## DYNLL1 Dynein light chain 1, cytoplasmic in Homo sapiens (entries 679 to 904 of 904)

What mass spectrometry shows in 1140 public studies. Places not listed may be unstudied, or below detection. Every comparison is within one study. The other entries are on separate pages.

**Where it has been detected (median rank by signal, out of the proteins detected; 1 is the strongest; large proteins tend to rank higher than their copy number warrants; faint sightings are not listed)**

* medulloblastoma tumor | no. 4800 of 8300 (1 study)
* synovial membrane | no. 4400 of 7000 (1 study)
* osteosarcoma cells | no. 4600 of 7100 (1 study)
* giant cell tumor of bone cells | no. 4900 of 7000 (1 study)
* liver metastasis | no. 4900 of 7000 (1 study)

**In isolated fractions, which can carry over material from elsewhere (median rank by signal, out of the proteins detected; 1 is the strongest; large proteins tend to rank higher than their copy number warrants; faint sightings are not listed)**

* HEK293 cells, nucleoplasm | no. 66 of 4000 (1 study)
* frontal cortex, sarkosyl-insoluble fraction | no. 67 of 2100 (1 study)
* cerebral cortex, microvessels | no. 190 of 6100 (1 study)
* virions (Zaire ebolavirus with Homo sapiens) | no. 160 of 3300 (1 study)
* MDA-MB-231 cells, nucleus | no. 230 of 4600 (1 study)
* HEK293 cells, Sarkosyl-soluble fraction | no. 200 of 3300 (1 study)
* Caco-2 cells, culture medium | no. 170 of 2000 (1 study)
* NGP cells, plasma membrane | no. 300 of 5500 (1 study)
* engineered vascular tissue, soluble extract | no. 400 of 8100 (1 study)
* spinal cord, synaptoneurosomes | no. 340 of 5500 (1 study)
* HD-MB03 cells, nucleus | no. 220 of 2200 (1 study)
* SH-SY5Y cells, plasma membrane | no. 330 of 4600 (1 study)
* MDA-MB-231 cells, cytosol | no. 320 of 4200 (1 study)
* engineered vascular tissue, ECM-enriched extract (guanidine) | no. 440 of 7800 (1 study)
* Expi293F cells, ribosomes | no. 110 of 410 (1 study)
* U2OS cells, nucleus | no. 220 of 1600 (1 study)
* NBL-S cells, plasma membrane | no. 400 of 4800 (1 study)
* KE-37 cells, centrosomes | no. 320 of 3000 (1 study)
* fetal cortex cerebroids, insoluble extracellular matrix fraction | no. 300 of 2500 (1 study)
* IMR-5 cells, plasma membrane | no. 410 of 4500 (1 study)
* A549 cells, nucleus | no. 250 of 1500 (1 study)
* Kelly cells, plasma membrane | no. 380 of 3400 (1 study)
* RPE1 cells, DNA-protein cross-links | no. 310 of 2200 (1 study)
* U2OS cells, chromatin | no. 410 of 3600 (2 studies, 370 to 440)
* neuroblastoma tumoroids, culture medium | no. 250 of 1200 (1 study)
* keratinocytes, integrin adhesion complexes | no. 280 of 1500 (1 study)
* fetal cortex cerebroids, cellular CHAPS-soluble fraction | no. 390 of 2700 (1 study)
* HEK293F cells, nucleus | no. 560 of 5100 (1 study)
* NLF cells, plasma membrane | no. 510 of 4300 (1 study)
* breast cancer cell lines, culture medium | no. 300 of 1500 (1 study)
* cerebral cortex, insoluble fraction | no. 270 of 1200 (1 study)
* glioblastoma cells, mitochondria-associated membranes | no. 690 of 7500 (1 study)
* U2OS cells, SDS-insoluble fraction | no. 250 of 1000 (1 study)
* U2OS cells, microtubule-enriched residue | no. 440 of 2800 (1 study)
* ascites, extracellular vesicles | no. 460 of 2900 (1 study)
* BLaER1 cells, chromatin | no. 600 of 4800 (1 study)
* IMR-90 cells, soluble fraction | no. 740 of 7100 (1 study)
* BJ fibroblasts, protein aggregates | no. 350 of 1500 (1 study)
* SK-N-AS cells, plasma membrane | no. 590 of 4400 (1 study)
* HNSCC cell lines, culture medium | no. 500 of 3000 (1 study)
* NB-EBC1 cells, plasma membrane | no. 660 of 5000 (1 study)
* apoptotic bodies, extracellular vesicles | no. 450 of 2200 (1 study)
* HS-5 cells, culture medium | no. 420 of 1900 (1 study)
* NCCIT cells, membranes | no. 600 of 3400 (1 study)
* KBM-7 cells, chromatin | no. 580 of 3200 (1 study)
* Expi293F cells, extracellular vesicles | no. 560 of 2900 (1 study)
* fetal cortex cerebroids, soluble ECM fraction | no. 560 of 2800 (1 study)
* AGS cells, extracellular vesicles (Homo sapiens with Helicobacter pylori) | no. 420 of 1600 (1 study)
* naive pluripotent stem cells, chromatin | no. 800 of 5600 (1 study)
* REH cells, cell surface | no. 520 of 2300 (1 study)
* RPE1 cells, chromatin | no. 760 of 4600 (1 study)
* Jurkat cells, extracellular vesicles | no. 690 of 3600 (1 study)
* RS4;11 cells, cell surface | no. 600 of 2600 (1 study)
* pancreatic ductal adenocarcinoma cells, secretome | no. 650 of 3100 (1 study)
* pancreatic stellate cells, culture medium | no. 550 of 2100 (1 study)
* IMR-90 cells, insoluble fraction | no. 1000 of 7300 (1 study)
* breast fibroblasts, extracellular vesicles | no. 520 of 1900 (1 study)
* ARPE-19 cells, early endosomes | no. 620 of 2600 (1 study)
* HAP1 cells, nucleus | no. 610 of 2400 (1 study)
* HEK293 cells, cytosol | no. 740 of 3500 (1 study)
* MCF10A cells, extracellular vesicles | no. 580 of 2100 (1 study)
* brain microvascular endothelial cells, extracellular vesicles | no. 710 of 2900 (1 study)
* MDA-MB-231 cells, extracellular vesicles | no. 610 of 2100 (2 studies, 600 to 620)
* kidney organoids, extracellular matrix | no. 800 of 3500 (1 study)
* white matter, extracellular vesicles | no. 800 of 3500 (1 study)
* MCF7 cells, extracellular vesicles | no. 700 of 2600 (1 study)
* myoblasts, membranes | no. 770 of 3000 (1 study)
* fibroblasts, mitochondria-enriched membranes | no. 790 of 3100 (1 study)
* EBV B lymphoblastoid cells, cell surface | no. 740 of 2700 (1 study)
* HEK293T cells, mitochondria | no. 760 of 2800 (1 study)
* PANC-1 cells, extracellular vesicles | no. 740 of 2500 (1 study)
* PC-3 cells, extracellular vesicles | no. 880 of 3600 (1 study)
* HEK293 cells, exported nanoparticle-condensate complexes | no. 740 of 2500 (1 study)
* SK-N-BE(2)-C cells, plasma membrane | no. 1100 of 4900 (1 study)
* HCT116 cells, nucleus | no. 790 of 2700 (1 study)
* vascular smooth muscle cells, extracellular vesicles | no. 950 of 3900 (1 study)
* MRC-5 cells, membranes | no. 810 of 2800 (1 study)
* virions (Human betaherpesvirus 5 with Homo sapiens) | no. 820 of 2800 (1 study)
* amniotic fluid, extracellular vesicles | no. 930 of 3400 (1 study)
* kidney organoids, cellular fraction | no. 1000 of 4100 (1 study)
* iPSC-derived cortical neurons, insoluble fraction | no. 930 of 3200 (1 study)
* hippocampus, lysis buffer extract | no. 1100 of 4300 (1 study)
* cerebral cortex, synaptoneurosomes | no. 1300 of 5400 (1 study)
* HEK293T cells, extracellular vesicles | no. 1100 of 4200 (1 study)
* foreskin fibroblasts, nucleus | no. 1200 of 4500 (1 study)
* rhabdomyosarcoma cells, membranes | no. 1300 of 4500 (1 study)
* HEK293 cells, mitochondria | no. 1400 of 5300 (2 studies, 830 to 1900)
* brain white matter, myelin | no. 1300 of 4600 (1 study)
* LAPC-4 cells, extracellular vesicles | no. 1500 of 5600 (1 study)
* HEK293F cells, cytoplasm | no. 1700 of 5700 (1 study)
* fibroblasts, cytosol | no. 1700 of 6100 (1 study)
* fibroblasts, nucleus | no. 1900 of 6600 (1 study)
* fibroblasts, nucleus (Homo sapiens with Murine respirovirus) | no. 1900 of 6600 (1 study)

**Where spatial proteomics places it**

* cytosol | THP-1 cells

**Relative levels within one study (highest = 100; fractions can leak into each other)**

* hepatic stellate cells 100, hepatocytes 84, liver sinusoidal endothelial cells 75, Kupffer cells 36
* REH cells cell surface 100, RS4;11 cells cell surface 74, EBV B lymphoblastoid cells cell surface 53, SEM cells cell surface 36, down to KOPN-8 cells cell surface 8
* ML-2 cells 100, U-937 cells 97, THP-1 cells 97, Kasumi-1 cells 97, down to SET-2 cells 35
* SU.86.86 cells 100, COR-L24 cells 46, KYSE-270 cells 35, TT cells 23
* pelvis 100, skull 69, vertebra 42
* SNU-182 cells 100, HuH-6 cells 97, HLE cells 94, HLF cells 87, down to SNU-387 cells 46
* SW1990 cells 100, MIA PaCa-2 cells 85, PANC-1 cells 52, Panc 10.05 cells 41, down to HPAC cells 24
* SNU-182 cells 100, Huh-6 cells 97, HLE cells 94, HLF cells 86, down to PH5CH-LTm cells 31
* fractions of neural stem cells: nucleus 100, cytosol 46, whole 45
* fractions of MDA-MB-231 cells: blebbisomes 100, motile vesicles 64, small extracellular vesicles 59, large extracellular vesicles 47

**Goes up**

* albumin-depleted amniotic fluid from pregnant women; about 26 weeks vs about 20 weeks of gestation: 1.4-fold (n=7)
* albumin-depleted amniotic fluid from pregnant women; about 31-33 weeks vs about 20 weeks of gestation: 1.4-fold (n=7)
* primary human brain microvascular endothelial cells; paraquat (100 µM, 24 h) vs untreated: 3.7-fold (n=3)
* human C3A hepatocellular carcinoma cells; 3D culture vs 2D culture: 1.5-fold (n=3)
* human HAP1 cells; IFNα2a vs untreated, in USP18 knockout: 1.8-fold (n=3)
* human HEK293T cells; cysteine-free medium vs complete medium (24 h): 1.6-fold (n=4)
* human HEK293T cells; MG132 vs DMSO in cysteine-free medium: 2.9-fold (n=4)
* human HEK293T cells; MLN4924 vs DMSO in cysteine-free medium: 1.8-fold (n=4)
* hepatic progenitor cells (day 9 of differentiation) derived from human embryonic stem cells; HNF4A DNA-binding domain deletion vs wild type, at day 9: 1.8-fold (n=4)
* NP-40-soluble fraction of human IMR90 lung fibroblasts; replicative senescent vs proliferative, both ATP-supplemented: 2.9-fold (n=4)
* H9 human embryonic stem cells differentiating into induced neurons by NGN2 induction; day 1 vs day 0 of neuronal differentiation: 2.2-fold (n=2)
* H9 human embryonic stem cells differentiating into induced neurons by NGN2 induction; day 2 vs day 0 of neuronal differentiation: 2.8-fold (n=2)
* H9 human embryonic stem cells differentiating into induced neurons by NGN2 induction; day 4 vs day 0 of neuronal differentiation: 2.5-fold (n=2)
* H9 human embryonic stem cells differentiating into induced neurons by NGN2 induction; day 6 vs day 0 of neuronal differentiation: 2.2-fold (n=2); this study has 3 more such comparisons
* human iPSC-derived cells carrying doxycycline-inducible NGN2, cultured feeder-free; day 7 of neuronal induction vs undifferentiated iPSCs: 2.2-fold (n=3)
* human iPSC-derived cells carrying doxycycline-inducible NGN2, cultured feeder-free; day 14 of neuronal induction vs undifferentiated iPSCs: 1.8-fold (n=3)
* human Ff-I01 iPSCs differentiated into hepatocyte-like cells in 2D culture; day 7 of differentiation vs day 0 iPSCs: 1.4-fold (n=3)
* human Ff-I01 iPSCs differentiated into hepatocyte-like cells in 2D culture; day 9 of differentiation vs day 0 iPSCs: 1.5-fold (n=3)
* human Ff-I01 iPSCs differentiated into hepatocyte-like cells in 2D culture; day 11 of differentiation vs day 0 iPSCs: 1.3-fold (n=3)
* human Ff-I01 iPSCs differentiated into hepatocyte-like cells in 2D culture; day 13 of differentiation vs day 0 iPSCs: 1.6-fold (n=3)
* human K562 chronic myeloid leukemia cells and their imatinib-resistant derivative ImR; imatinib-resistant ImR vs parental K562, both drug-free: 1.7-fold (n=4)
* human LM3 hepatocellular carcinoma cells; MALAT1 knockdown vs negative control: 1.7-fold (n=3)
* airway cells laser-microdissected from human lung tissue sections; fibrotic uninvolved airways vs non-fibrotic control airways: 2.6-fold (n=6)
* airway cells laser-microdissected from human lung tissue sections; fibrotic honeycomb airways vs non-fibrotic control airways: 3.6-fold (n=6)
* human MCF7 breast cancer cells; miR-200c knockout vs wild type, both treated with 5 µM doxorubicin for 6 h: 1.7-fold (n=3)
* WHO grade I meningioma tumour tissue from patients; formalin-fixed paraffin-embedded vs fresh frozen preservation: 1.5-fold (n=8)
* albumin-depleted conditioned medium from human MHCC97L hepatocellular carcinoma cells; SORT1 overexpression vs empty vector: 1.8-fold (n=3)
* human MO3.13 oligodendroglial cell line; PMA (96 h) vs untreated: 1.8-fold (n=3)
* primary human monocyte-derived macrophages differentiated in vitro from blood CD14+ monocytes; M2c (M-CSF, then IL-10) vs M1 (GM-CSF, then LPS and IFN-γ): 2.5-fold (n=4)
* laser-microdissected cells from formalin-fixed prostate tissue of a patient with signet ring cell carcinoma; signet ring carcinoma cells vs non-cancerous epithelial cells: 1.8-fold (n=3)
* human induced pluripotent stem cell-derived retinal pigment epithelium monolayers; 12 h after enzymatic dissociation vs undissociated monolayer: 1.4-fold (n=3)
* human induced pluripotent stem cell-derived retinal pigment epithelium monolayers; 48 h after enzymatic dissociation vs undissociated monolayer: 1.6-fold (n=3)
* post-mortem middle temporal lobe grey matter from human donors; late-onset Alzheimer's disease vs age-matched cognitively unimpaired older controls: 1.5-fold (n=31)
* extracellular vesicles from human U266 multiple myeloma cells vs extracellular vesicles from human MM.1s multiple myeloma cells; U266 EVs vs MM.1s EVs: 2.2-fold (n=3)
* culture supernatant of human U937 cells; TNF plus Smac mimetic plus IDN-6556 (3 h) vs untreated: 1.6-fold (n=4)
* culture supernatant of human U937 cells; TNF plus Smac mimetic plus IDN-6556 (7 h) vs untreated: 4-fold (n=4)
* culture supernatant of human U937 cells; IDN-6556 added to TNF plus Smac mimetic (7 h): 2.7-fold (n=4)
* human VCaP prostate cancer cells after 2 days in hormone-deprived medium; 1 nM R1881 for 14 h vs DMSO: 1.6-fold (n=3)

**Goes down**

* human A375 melanoma cells; gemcitabine (20 nM, 24 h) vs untreated: 1.7-fold (n=3)
* human HEK293 cells; MRPS31 knockout vs wild type: 1.7-fold (n=4)
* human HEK293T cells; ATP5PD knockout vs wild type: 1.7-fold (n=3)
* human induced pluripotent stem cells undergoing hepatogenic differentiation; day 20 of HC3X differentiation vs day 0 undifferentiated: 1.6-fold (n=4)
* immortalized human gingival keratinocyte HGEK-16 cells; HK83 Δtle5 Δglh vs wild-type HK83, both with A. actinomycetemcomitans JP2: 3.3-fold (n=6)
* human HT-29 colorectal adenocarcinoma cells; 25 µM mitragynine (24 h) vs DMSO vehicle: 1.8-fold (n=5)
* human HT-29 colorectal adenocarcinoma cells; 50 µM mitragynine (24 h) vs DMSO vehicle: 3.5-fold (n=5)
* human hiPSC-derived Ngn2-induced neurons vs human hiPSCs; Ngn2-induced neurons (18 days) vs hiPSCs: 1.6-fold (n=2)
* day-12 induced neurons derived from human H9 embryonic stem cells; ATG12 knockout vs wild type: 1.3-fold (n=3)
* human induced pluripotent stem cells 201B7 vs human dermal fibroblasts HDF1388 in culture; iPSC 201B7 vs parental dermal fibroblasts: 1.7-fold (n=3)
* laser-microdissected inner epidermis (excluding stratum corneum) of human skin biopsies; lesional vs non-lesional skin of psoriasis patients: 1.9-fold (n=8)
* laser-microdissected inner epidermis (excluding stratum corneum) of human skin biopsies; lesional psoriasis skin vs healthy control skin: 1.9-fold (n=8)
* human jejunal enteroids derived from adult stem cells; apical-out suspension culture vs Matrigel culture, both in differentiation medium for 6 days: 1.6-fold (n=4)
* immortalized human KM155C25 skeletal muscle satellite cells; differentiation day 3 (72 h) vs proliferating myoblasts (day -1): 1.4-fold (n=3)
* immortalized human KM155C25 skeletal muscle satellite cells; differentiation day 4 (96 h) vs proliferating myoblasts (day -1): 1.5-fold (n=3)
* RIPA-insoluble protein fraction of human liver tissue; severe alcohol-related hepatitis vs alcohol-related cirrhosis: 2.1-fold (n=11)
* human LNCaP prostate cancer cells vs human RWPE-1 benign prostate epithelial cells; LNCaP prostate cancer cells vs benign RWPE-1 cells, both in MEM: 3.6-fold (n=3)
* human MCF-7 breast cancer cells FACS-sorted from 3D spheroids; co-culture with neural progenitor cells vs spheroids alone: 1.3-fold (n=4)
* in vitro differentiated human SGBS adipocytes; 10 µM TBBPA vs DMSO (8 days): 1.7-fold (n=4)
* full-thickness skin biopsies from leg wounds of healthy older adults; 2 days after wounding vs 1 day after wounding: 1.6-fold (n=14)
* human THP-1 cells; Semliki Forest virus infection vs mock: 1.6-fold (n=4)
* culture supernatant of human THP-1 cells; TNF plus cycloheximide (24 h) vs before treatment: 1.6-fold (n=4)
* human U251 glioblastoma cells under continuous temozolomide treatment; temozolomide for 6 days vs untreated: 2.7-fold (n=5)
* human U251 glioblastoma cells under continuous temozolomide treatment; temozolomide for 10 days vs untreated: 2.2-fold (n=5)
* human UM-Chor1 chordoma cells expressing Cas9; TBXT-inhibiting DARPin D4 vs control DARPin E3_5, both with non-targeting sgRNA: 2.5-fold (n=3)
* human UM-Chor1 chordoma cells expressing Cas9; TBXT-inhibiting DARPin D4 vs control DARPin E3_5, both with IGFBP3 knockout: 2.7-fold (n=3)
* tissue-engineered human veins; reconditioning with whole blood vs decellularized: 1.5-fold (n=15)

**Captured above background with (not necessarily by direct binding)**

* streptavidin pull-downs of biotinylated proteins from human AD-293 cells transiently expressing BirA* fusions, grown with biotin; BirA*-TLK2 pull-down vs BirA* alone: 8-fold (n=9)
* streptavidin pull-downs of biotinylated proteins from human AD-293 cells transiently expressing BirA* fusions, grown with biotin; BirA*-TLK1 pull-down vs BirA* alone: quantified only in TLK1 bait (n=3)
* anti-HA pull-downs of lysate from human BT549 breast cancer cells; HA-Ub-PA probe pull-down vs no-probe control: 3.3-fold (n=2)
* human cerebrospinal fluid peptides in the flow-through of mixed-mode anion exchange glycopeptide enrichment; nanoparticle set A enrichment vs no nanoparticles: quantified only in Nanoparticle A (n=2)
* human cerebrospinal fluid peptides in the flow-through of mixed-mode anion exchange glycopeptide enrichment; nanoparticle set B enrichment vs no nanoparticles: quantified only in Nanoparticle B (n=2)
* anti-V5 pull-downs from human COV318 ovarian cancer cells; V5-CT45 pull-down vs V5 alone: 2.8-fold (n=3)
* Sid-bait resin pull-downs from human cultured cells; Sid bait pull-down vs resin without bait, untreated cells: 11-fold (n=3)
* Sid-bait resin pull-downs from human cultured cells; Sid bait pull-down vs resin without bait, monensin-treated cells: 7.9-fold (n=3)
* immunoprecipitates from human HCT116 colon carcinoma cells; anti-p62 immunoprecipitation vs IgG control, tetrasomy 5 cells with bafilomycin A1: quantified only in 5/4 p62 BafA1 (n=4)
* GFP-Trap pull-downs from doxycycline-induced human Flp-In T-REx 293 cells; GFP-FIP200 pull-down vs GFP alone, complete medium: 9.4-fold (n=3)
* tandem affinity purifications from human HEK Flp-In cells; INTS13 C-terminal deletion pull-down vs GFP control, normal growth: 36-fold (n=4)
* tandem affinity purifications from human HEK Flp-In cells; INTS13 C-terminal deletion pull-down vs GFP control, glucose starvation: 16-fold (n=4)
* tandem affinity purifications from human HEK Flp-In cells; INTS13 C-terminal deletion pull-down vs GFP control, EGF stimulation: 28-fold (n=4)
* pull-downs from the nuclear fraction of DSP-crosslinked human HEK293-F cells; anti-CCT3 IP vs mock IgG IP, nuclear fraction: 2.2-fold (n=4)
* human HEK293T cells, nucleus proximity-labeling samples; BmTyr with Cu labeling vs untransfected: quantified only in BmTyr Cu (n=3)
* streptavidin pull-downs from human HEK293T cells transiently expressing BirA* fusion proteins; BirA*-CoREST1 pull-down vs BirA*-NLS: 2.4-fold (n=3)
* Strep-Tactin pull-downs from human HEK293T cell lysate; ubiquitin pull-down vs empty beads: 4-fold (n=3)
* Strep/FLAG-tag pull-downs from human HEK293T cells; LCA5 pull-down vs RAF1 control pull-down, in Cas9 control cells: 31-fold (n=4)
* Strep/FLAG-tag pull-downs from human HEK293T cells; LCA5 pull-down vs RAF1 control pull-down, in TTC30B knockout cells: 45-fold (n=4)
* Strep/FLAG-tag pull-downs from human HEK293T cells; LCA5 pull-down vs RAF1 control pull-down, in TTC30A/B double knockout cells: 66-fold (n=4)
* anti-FLAG pull-downs from human HEK293T cells co-expressing Tri1 residues 1-128-Strep; FLAG-TRAF7 WD40 pull-down vs empty FLAG vector, with Tri1 1-128-Strep co-expressed: 3.1-fold (n=3)
* anti-HA pull-downs from FBXO31-knockout human HEK293T cells expressing HA-FBXO31(ΔF-box, D334N) vs FBXO31-knockout human HEK293T cells without HA-tagged bait, anti-HA pull-downs; HA-FBXO31(ΔF-box, D334N) pull-down vs no-bait control, untreated cells: 2.3-fold (n=3)
* pull-downs from human HEK293T cells; SAD P protein wild-type pull-down vs negative control pull-down: 65-fold (n=3)
* pull-downs from human HEK293T cells; SAD P protein S179P mutant pull-down vs negative control pull-down: 94-fold (n=3)
* anti-FLAG pull-downs from mitochondria of human HEK293T cells; TOMM22-FLAG pull-down vs empty vector pull-down, both after tBu-PhoX crosslinking: quantified only in TOMM22-FLAG crosslinked (n=5)
* anti-FLAG pull-downs from human HEK293T cells transfected with 3xFLAG-tagged constructs; 3xFLAG-SidL-H571A pull-down vs 3xFLAG-GFP pull-down: quantified only in SidL-H571A bait (n=3)
* streptavidin pull-downs from human hTERT RPE-1 cells after biotin labelling; BirA*-OPTN pull-down vs BirA* alone: 40-fold (n=3)
* streptavidin pull-downs from human hTERT RPE-1 cells after biotin labelling; OPTN-BirA* pull-down vs BirA* alone: 12-fold (n=2)
* streptavidin pull-downs from human hTERT RPE-1 cells after biotin labelling; OPTN E50K-BirA* pull-down vs BirA* alone: 10-fold (n=2)
* immunoprecipitates from human induced pluripotent stem cells; anti-G9a pull-down vs control IgG pull-down: quantified only in G9a IP (n=3, technical repeats)
* anti-GFP pull-downs from nuclear extracts of human K562 cells; GFP-LSD1 pull-down vs control pull-down: 18-fold (n=3)
* RIME pull-downs from human MCF-7 cells; ERα pull-down vs IgG, both dTRIM24-treated: quantified only in ER dTRIM24 (n=4)
* anti-V5 pull-downs from human OVCAR5 ovarian cancer cells; V5-CT45 pull-down vs V5 alone: 6.1-fold (n=3)
* pull-downs from human primary CD4+ T cells differentiated in culture into Th17 cells; anti-phospho-STAT3 (Y705) pull-down vs IgG control pull-down, scrambled siRNA: quantified only in Scrambled pSTAT3 (n=4)
* streptavidin pull-downs after antibody-targeted ProtA-Turbo biotinylation in human U937 cells; H3K9me3-targeted ProtA-Turbo vs IgG-targeted control: 2.1-fold (n=3)
* anti-ARID1A co-immunoprecipitations from human UROtsa urothelial cells; ARID1A antibody pull-down vs IgG control: 8.8-fold (n=3)

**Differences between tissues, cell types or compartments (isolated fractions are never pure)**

* Homo sapiens; embryonal carcinoma cells vs foreskin fibroblasts: 1.6-fold lower (n=3)
* Homo sapiens; primary adipocytes vs stromal vascular fraction: 9.1-fold higher (n=7)
* extracellular vesicles isolated by density gradient from postmortem brain tissue of individuals with Alzheimer's disease; density fraction 8 vs fraction 1: 1.9-fold lower (n=5)
* microdissected layers of human developing neocortex; cortical plate vs ventricular zone: 3.1-fold higher (n=4, technical repeats)
* Homo sapiens cultured cells; nucleus vs cytoplasm in mock-infected cells: 4.4-fold higher (n=4)
* Homo sapiens; cultured fibroblasts vs cultured keratinocytes: 3.9-fold higher (n=5)
* Homo sapiens; embryonic stem cells vs foreskin fibroblasts: 1.5-fold lower (n=3)
* laser-microdissected epithelial cells from human fallopian tube lesions and high-grade serous carcinoma; FOXJ1-positive vs FOXJ1-negative epithelium: 2-fold higher (n=25)
* Homo sapiens foreskin fibroblasts; nuclear vs cytoplasmic fraction, mock-infected: 3.4-fold higher (n=3)
* Homo sapiens HEK293F cells; nuclear fraction vs cytoplasmic fraction: 4.5-fold higher (n=4)
* human neural stem cells; nucleus vs whole cell input: 2.1-fold higher (n=4)
* human neural stem cells; nucleus vs cytosol: 2-fold higher (n=4)
* Homo sapiens; skull vs vertebra: 1.7-fold higher (n=15)
* human SW480 colorectal cancer cells; small extracellular vesicles vs cell lysate: 1.8-fold lower (n=3)
* Homo sapiens; whole adipose tissue vs stromal vascular fraction: 1.5-fold higher (n=7)

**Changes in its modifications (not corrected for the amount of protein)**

* Y65 phosphotyrosine (P63167): orthotopic xenograft tumours of human HPAF-II pancreatic cancer cells in NSG mice; ETC-159 (56 h) vs vehicle: 1.6-fold lower (n=5)